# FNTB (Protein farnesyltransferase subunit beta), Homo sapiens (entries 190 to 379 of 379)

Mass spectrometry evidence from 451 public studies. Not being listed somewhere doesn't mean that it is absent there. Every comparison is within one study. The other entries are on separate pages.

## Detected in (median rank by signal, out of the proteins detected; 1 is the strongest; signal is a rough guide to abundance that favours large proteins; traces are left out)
• PANC-1 cells  rank 4100 of 8500 (2 studies, 3700 to 4500)
• left ventricle  rank 3500 of 6200 (3 studies, 3100 to 3800)
• K562 cells  rank 3800 of 7300 (11 studies, middle half 3200 to 4000)
• THP-1 cells (Homo sapiens with Semliki Forest virus)  rank 3100 of 4900 (1 study)
• SW480 cells  rank 4100 of 8500 (3 studies, 3800 to 4700)
• aortic endothelial cells  rank 4100 of 8600 (1 study)
• iPSC-derived cardiomyocytes  rank 3500 of 6200 (3 studies, 3000 to 3700)
• endothelial colony forming cells  rank 4100 of 8300 (1 study)
• TEX cells  rank 3700 of 6800 (1 study)
• Caco-2 cells  rank 3700 of 6800 (3 studies, 2600 to 4300)
• NB4 cells  rank 3500 of 6000 (1 study)
• iPSC-derived macrophages  rank 3300 of 5300 (3 studies, 2600 to 4200)
• lung endothelial cells  rank 4200 of 8500 (1 study)
• testis  rank 3400 of 5700 (1 study)
• cancer cell lines  rank 3800 of 6900 (2 studies, 2400 to 5100)
• OCI-AML2 cells  rank 3500 of 6100 (1 study)
• NT2-D1 cells  rank 3100 of 4800 (1 study)
• jejunal enteroids  rank 3700 of 6700 (1 study)
• THP-1 cells  rank 3500 of 6100 (8 studies, middle half 3300 to 3800)
• BLM cells  rank 4000 of 7700 (1 study)
• brain endothelial cells  rank 4200 of 8500 (1 study)
• LX-2 cells  rank 3900 of 7300 (2 studies, 3400 to 4400)
• OCI-Ly1 cells  rank 4100 of 7900 (1 study)
• MFM223 and MDA-MB-231 cells  rank 3800 of 6900 (1 study)
• prostate cancer organoids  rank 3900 of 7100 (1 study)
• SIG-M5 cells  rank 3500 of 5800 (1 study)
• SD-1 cells  rank 3500 of 5700 (1 study)
• A673 cells  rank 3600 of 5900 (2 studies, 3300 to 3900)
• umbilical vein endothelial cells  rank 3600 of 5900 (3 studies, 2600 to 3700)
• SK-MEL-28 cells  rank 4800 of 11000 (1 study)
• PLB-985 cells  rank 3600 of 5900 (1 study)
• A549 cells (Homo sapiens with Simian adenovirus Y25 with Severe acute respiratory syndrome coronavirus 2)  rank 3700 of 6400 (1 study)
• HBEC3-KT cells  rank 3200 of 4600 (1 study)
• peripheral blood mononuclear cells  rank 3700 of 6300 (3 studies, 3000 to 4000)
• medulloblastoma tumor  rank 4300 of 8300 (1 study)
• SKM-1 cells  rank 3700 of 6000 (1 study)
• kidney endothelial cells  rank 4400 of 8500 (1 study)
• OVCAR-3 cells  rank 4400 of 8700 (2 studies, 4100 to 4700)
• A375 cells  rank 4300 of 8000 (4 studies, 2900 to 5300)
• HCT116 cells  rank 4200 of 7700 (8 studies, middle half 3500 to 4700)
• hepatic stellate cells  rank 3800 of 6400 (1 study)
• peripheral blood leukemia cells  rank 3600 of 5600 (1 study)
• gingival fibroblasts (Homo sapiens with Human alphaherpesvirus 1)  rank 3400 of 5200 (1 study)
• jejunal mucosa  rank 3800 of 6400 (1 study)
• BJ-5ta cells  rank 3800 of 6400 (1 study)
• SH-SY5Y cells  rank 4400 of 8400 (9 studies, middle half 3900 to 4700)
• iPSC-derived neuronal cells  rank 4200 of 7600 (1 study)
• LS180 cells  rank 5000 of 11000 (1 study)
• Kasumi-1 cells  rank 3700 of 5900 (1 study)
• hTERT RPE-1 cells  rank 4200 of 7800 (2 studies, 3800 to 4700)
• Caco-2 cells (Homo sapiens with Severe acute respiratory syndrome coronavirus 2)  rank 3800 of 6100 (2 studies, 3200 to 4400)
• melanoma  rank 4100 of 7400 (2 studies, 3400 to 4900)
• vertebra bone marrow  rank 3600 of 5400 (1 study)
• SNU-387 cells  rank 3800 of 6300 (2 studies, 3000 to 4600)
• OCI-AML5 cells  rank 3700 of 5900 (1 study)
• prefrontal cortex  rank 4500 of 8500 (1 study)
• ML-2 cells  rank 3700 of 5800 (1 study)
• AC16 cells  rank 3900 of 6500 (2 studies, 3600 to 4300)
• glioblastoma cells  rank 4100 of 7200 (3 studies, 1800 to 5000)
• SK-N-BE(2) cells  rank 4000 of 6800 (2 studies)
• A549 cells (Homo sapiens with Severe acute respiratory syndrome coronavirus 2)  rank 3800 of 6000 (2 studies, 2800 to 4700)
• liver spheroids  rank 3800 of 5900 (1 study)
• dermal microvascular endothelial cells  rank 3900 of 6500 (1 study)
• monocyte-derived macrophages  rank 3700 of 5800 (3 studies, 3600 to 3800)
• NIH:OVCAR-3 cells  rank 3400 of 4900 (1 study)
• JeKo-1 cells  rank 3700 of 5500 (1 study)
• medulloblastoma  rank 4300 of 7700 (2 studies, 4200 to 4400)
• RC-K8 cells  rank 4400 of 7800 (1 study)
• neurons  rank 3800 of 5800 (1 study)
• neural stem cells  rank 4500 of 8400 (2 studies, 3700 to 5400)
• IMR-90 cells  rank 4600 of 8500 (1 study)
• Panc 10.05 cells  rank 3700 of 5500 (1 study)
• CD8+ CAR-T cells  rank 4000 of 6400 (1 study)
• pluripotent stem cells  rank 3800 of 5600 (1 study)
• pleura  rank 3800 of 5500 (1 study)
• LNCaP AI cells  rank 4200 of 6700 (1 study)
• double-positive cells  rank 3900 of 5800 (1 study)
• fibroblasts  rank 4400 of 7300 (3 studies, 1700 to 4800)
• T-REx-293 cells  rank 4800 of 8900 (1 study)
• fibroblasts (Homo sapiens with Murine respirovirus)  rank 4400 of 7300 (1 study)
• HCCLM3 cells  rank 3900 of 5800 (1 study)
• lung  rank 4800 of 8800 (1 study)
• pancreatic tumor  rank 4500 of 7600 (1 study)
• MM.1S cells  rank 4300 of 6800 (3 studies, 3000 to 5200)
• granulosa cells  rank 4000 of 5700 (1 study)
• colon goblet cells  rank 4300 of 6800 (1 study)
• liver metastasis  rank 4400 of 7000 (1 study)
• HFFF-TERT fibroblasts (Homo sapiens with Human betaherpesvirus 5)  rank 4400 of 7000 (2 studies, 3500 to 5400)
• KYSE-270 cells  rank 4800 of 8300 (1 study)
• ovarian clear cell carcinoma cells  rank 4100 of 6100 (1 study)
• mobilized peripheral blood CD34+ cells  rank 4800 of 8300 (1 study)
• HFFF-TERT fibroblasts  rank 4400 of 6900 (2 studies, 3900 to 4900)
• SK-MEL-2 cells  rank 4300 of 6600 (1 study)
• MIA PaCa-2 cells  rank 4400 of 7000 (3 studies, 4400 to 5100)
• QBI-293 cells  rank 4500 of 7000 (1 study)
• VCaP cells  rank 4500 of 7100 (1 study)
• CD34+ hematopoietic stem/progenitor cells  rank 4500 of 7000 (1 study)
• LPS141 cells  rank 4900 of 8200 (1 study)
• GSC456 glioblastoma stem cells  rank 4500 of 7000 (1 study)
• SKOV3-IP1 cells  rank 4300 of 6300 (1 study)
• cultured cancer cells  rank 5000 of 8300 (1 study)
• Hep3B2.1-7 cells  rank 4500 of 6600 (1 study)
• breast tumor  rank 4500 of 6700 (1 study)
• SW1463 cells  rank 5100 of 8600 (1 study)
• 22Rv1 cells  rank 4500 of 6600 (2 studies, 4000 to 5000)
• U1 cells (Homo sapiens with Human immunodeficiency virus 1)  rank 4400 of 6400 (1 study)
• MCF-7 cells  rank 4700 of 7200 (5 studies, 3600 to 5400)
• SU.86.86 cells  rank 5000 of 7900 (1 study)
• LP-1 cells  rank 5100 of 8100 (1 study)
• SW620 cells  rank 5000 of 7900 (1 study)
• mesangial cells  rank 4700 of 6800 (1 study)
• LS1034 cells  rank 5000 of 7900 (1 study)
• SNU-C5 cells  rank 5100 of 8000 (1 study)
• 1321N1 cells  rank 6000 of 11000 (1 study)
• SNU-C5 cells (Homo sapiens with Escherichia coli)  rank 5500 of 9100 (1 study)
• colon organoids  rank 5000 of 7500 (1 study)
• retinal pigment epithelium  rank 4900 of 7100 (1 study)
• mammary xenograft tumor (Homo sapiens with Mus musculus)  rank 5300 of 8100 (1 study)
• prostate cancer cells  rank 5800 of 9600 (1 study)
• Flp-In T-REx 293 cells  rank 5400 of 8300 (1 study)
• PSN1 cells  rank 5600 of 8900 (1 study)
• iPSC-derived neural cells  rank 5500 of 8300 (1 study)
• Mast97 cells  rank 5700 of 8700 (1 study)
• MAST109 cells  rank 5700 of 8700 (1 study)
• KCNR cells  rank 5800 of 8700 (1 study)
• NCI-H929 cells  rank 5900 of 8500 (1 study)
• kidney tubular epithelial cells  rank 6200 of 9200 (1 study)
• MDA-MB-468 cells  rank 7200 of 11000 (1 study)

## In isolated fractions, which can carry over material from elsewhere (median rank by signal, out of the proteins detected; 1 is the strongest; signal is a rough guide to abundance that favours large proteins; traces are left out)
• LNCaP cells, extracellular vesicles  rank 940 of 3800 (1 study)

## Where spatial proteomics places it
• cytosol  U2OS cells, HEK293 cells, SGBS adipocytes, iNeurons, iPSC-CMs, A549 cells

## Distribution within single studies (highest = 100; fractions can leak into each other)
• HCC38 cells 100, T47D cells 97, BT-20 cells 96, HCC1143 cells 89, down to MCF7 cells 46
• SUM185PE cells 100, MDA-MB-453 cells 79, MDA-MB-231 cells 66, HCC1599 cells 66, down to MDA-MB-468 cells 40
• MM6 cells 100, UT-7 cells 85, KG-1a cells 78, EOL-1 cells 74, down to HL-60 cells 26
• SH-4 cells 100, SK-MEL-3 cells 70, G-361 cells 58, RPMI-7951 cells 55, down to A375 cells 20
• COR-L24 cells 100, KYSE-270 cells 25, SU.86.86 cells 22, TT cells 13
• PLC/PRF/5 cells 100, Hep3B cells 94, HepG2 cells 92, PH5CH hepatocytes 75, down to HLE cells 20
• NCI-H1975 cells 100, Jurkat cells 83, A431 cells 83, SK-MEL-147 cells 80, down to MCF7 cells 30
• HPAC cells 100, AsPC-1 cells 88, Panc 10.05 cells 58, MIA PaCa-2 cells 38, down to SW1990 cells 23
• PLC/PRF/5 cells 100, Hep3B cells 95, HepG2 cells 93, PH5CM-LTb1 cells 88, down to HLE cells 20
• fractions of neural stem cells: cytosol 100, whole 80, nucleus 29

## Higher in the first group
• SARS-CoV-2 infection (24 h) vs mock [human Calu-3 cells]: 1.4-fold (n=3)
• rosiglitazone vs solvent control [adipocytes differentiated in culture from stromal vascular fraction cells of human subcutaneous adipose tissue]: 1.6-fold (n=7)
• embryoid bodies vs iPSCs [embryoid bodies differentiated from human hi12 iPSCs vs human hi12 induced pluripotent stem cells]: 1.8-fold (n=3)
• auxin-induced UPF1 depletion (24 h) vs DMSO [human HCT116 cells with auxin-inducible degron-tagged UPF1]: 1.6-fold (n=4)
• CSC-enriched spheroids in serum-free 3D culture vs adherent parental cells in serum-containing medium [human HCT116 colorectal cancer cells]: 2.5-fold (n=3)
• Inflachromene (5 days) vs untreated [proliferative early-passage human IMR90 lung fibroblasts]: 1.8-fold (n=3)
• serum starvation (0.01% FBS, 1 day) vs complete medium [proliferative early-passage human IMR90 lung fibroblasts]: 1.7-fold (n=3)
• Ngn2-induced neurons (18 days) vs hiPSCs [human hiPSC-derived Ngn2-induced neurons vs human hiPSCs]: 1.6-fold (n=2)
• day 6 vs day 0 of neuronal differentiation [H9 human embryonic stem cells differentiating into induced neurons by NGN2 induction]: 1.3-fold (n=2)
• day 8 vs day 0 of neuronal differentiation [H9 human embryonic stem cells differentiating into induced neurons by NGN2 induction]: 1.5-fold (n=2)
• day 10 vs day 0 of neuronal differentiation [H9 human embryonic stem cells differentiating into induced neurons by NGN2 induction]: 1.6-fold (n=2)
• day 12 vs day 0 of neuronal differentiation [H9 human embryonic stem cells differentiating into induced neurons by NGN2 induction]: 1.6-fold (n=2)
• day 17 of differentiation vs day 0 [human induced pluripotent stem cells differentiated into keratinocytes in culture]: 1.9-fold (n=5)
• day 14 of neuronal differentiation vs undifferentiated iPSCs [human KOLF2.1J iPSCs differentiated into neurons in culture]: 1.9-fold (n=5)
• day 21 of neuronal differentiation vs undifferentiated iPSCs [human KOLF2.1J iPSCs differentiated into neurons in culture]: 1.7-fold (n=5)
• differentiation day 4 (96 h) vs proliferating myoblasts (day -1) [immortalized human KM155C25 skeletal muscle satellite cells]: 1.4-fold (n=3)
• Zika virus Pf13 (48 h) vs mock-infected [human primary myoblasts from quadriceps muscle]: quantified only in Pf13 48 h (n=3)
• PC3 prostate cancer cells vs benign RWPE-1 cells, both in MEM [human PC3 prostate cancer cells vs human RWPE-1 benign prostate epithelial cells]: 2.7-fold (n=3)
• day 18 vs day 0 of neuronal induction, 2D culture [human ReNcell neural stem cells differentiated into neurons]: 1.3-fold (n=2)
• differentiated vs undifferentiated, wild type [human SH-SY5Y neuroblastoma cells]: 1.5-fold (n=3)
• 8 days vs 0 min of differentiation [human pluripotent stem cells differentiating into cerebral organoids]: 1.4-fold (n=4)

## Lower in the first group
• term vs second trimester gestation [extracellular vesicles isolated from human amniotic fluid]: 1.5-fold (n=6)
• cortical organoids (IDMA medium) vs undifferentiated iPSCs [10-week cortical organoids differentiated from human induced pluripotent stem cells vs human induced pluripotent stem cells (UCLiOO017-A-1 line)]: 4.9-fold (n=3)
• 5 µM FRB44 vs untreated [patient-derived GNS166 glioma stem cells cultured as adherent neural stem cell cultures]: 2-fold (n=4)
• gefitinib-resistant HCC827/GR vs parental HCC827 [human HCC827 lung adenocarcinoma cells]: 1.6-fold (n=3)
• day 7 of differentiation vs day 0 iPSCs [human Ff-I01 iPSCs differentiated into hepatocyte-like cells in 2D culture]: 2.1-fold (n=3)
• day 9 of differentiation vs day 0 iPSCs [human Ff-I01 iPSCs differentiated into hepatocyte-like cells in 2D culture]: 1.9-fold (n=3)
• day 11 of differentiation vs day 0 iPSCs [human Ff-I01 iPSCs differentiated into hepatocyte-like cells in 2D culture]: 1.7-fold (n=3)
• basal-out suspension culture vs Matrigel culture, both in differentiation medium for 6 days [human jejunal enteroids derived from adult stem cells]: 4.2-fold (n=4)
• apical-out suspension culture vs Matrigel culture, both in differentiation medium for 6 days [human jejunal enteroids derived from adult stem cells]: 3.8-fold (n=4)
• co-culture with neural progenitor cells vs spheroids alone [human MCF-7 breast cancer cells FACS-sorted from 3D spheroids]: 1.4-fold (n=4)
• long-term estrogen-deprived (LTED) vs parental, both serum-starved and unstimulated [human MCF7 breast cancer cells]: 1.6-fold (n=3)
• tamoxifen-resistant (TAMR) vs parental, both serum-starved and unstimulated [human MCF7 breast cancer cells]: 2.2-fold (n=3)
• tamoxifen-resistant (TAMR) cells with 4-hydroxytamoxifen vs parental cells in normal medium [human MCF7 breast cancer cells]: 1.7-fold (n=3)
• JPH203 vs untreated [human MIA PaCa-2 pancreatic cancer cells]: 1.5-fold (n=3)
• day 10 vs day 1 of differentiation, with IGF1 [primary human myotubes differentiated in culture from skeletal muscle myoblasts in serum-free medium]: 1.7-fold (n=4)
• retinoic acid in 10% FBS for 6 days vs undifferentiated [human SH-SY5Y neuroblastoma cells]: 1.7-fold (n=3)
• retinoic acid then retinoic acid plus TPA in 10% FBS for 6 days vs undifferentiated [human SH-SY5Y neuroblastoma cells]: 1.6-fold (n=3)

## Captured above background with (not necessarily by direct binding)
• FLAG-SCRIB pull-down vs control pull-down [anti-FLAG pull-downs from human HEK293T cells]: quantified only in SCRIB bait (n=9)
• H1.2 pull-down vs beads only [Strep-tag pull-downs from human HEK293T cell lysate with recombinant H1.2 bait vs Strep-tag pull-downs from human HEK293T cell lysate with no bait protein]: quantified only in H1.2 wild-type (n=3)
• probe 5e (2 µM, 1 h) vs DMSO [probe-labelled proteins enriched by NeutrAvidin pull-down from human Jurkat cells]: 19-fold (n=3)
• Flag-UBL3 pull-down vs Flag empty vector [anti-FLAG pull-downs from human MDA-MB-231 cells]: quantified only in Flag-UBL3 (n=3)
• GFP-PRICKLE1 pull-down vs GFP alone [anti-GFP pull-downs from human MDA-MB-231 breast cancer cells stably expressing GFP or GFP-PRICKLE1]: quantified only in GFP-PRICKLE1 (n=2)
• 673A-MA probe pull-down vs DMSO no-probe control [streptavidin pull-downs from human cells with doxycycline-induced NRAS Q61R expression after 14 days of senescence induction]: quantified only in 673A-MA probe (n=4)

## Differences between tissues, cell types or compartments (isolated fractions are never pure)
• density fraction 8 vs fraction 1 [extracellular vesicles isolated by density gradient from postmortem brain tissue of individuals with Alzheimer's disease]: 4.1-fold lower (n=5)
• isolated cerebral vessels vs bulk cortical tissue [cortical brain tissue of healthy adult humans]: 2.6-fold lower (n=4)
• nuclear fraction vs cytoplasmic fraction [Homo sapiens HEK293F cells]: quantified only in cytoplasm input (n=4)
• HLE cells vs PH5CH hepatocytes [Homo sapiens]: 3.2-fold lower (n=3)
• nucleus vs cytosol [human neural stem cells]: 3.1-fold lower (n=4)

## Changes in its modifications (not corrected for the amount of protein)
• S3 phosphorylation (P49356): additional 10% serum (10 min) vs untreated [human SU-DHL-4 cells]: 2.3-fold higher (n=4)